Arginine/serine-rich splicing factor (I1JPG3) in Glycine max

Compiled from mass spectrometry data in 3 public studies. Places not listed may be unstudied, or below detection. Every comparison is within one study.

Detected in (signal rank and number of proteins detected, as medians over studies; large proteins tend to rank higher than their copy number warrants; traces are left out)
• leaf [no. 2000 of 7200 (1 study)]
• seed [no. 1400 of 3500 (1 study)]
• alternative protein food [no. 1800 of 4300 (1 study)]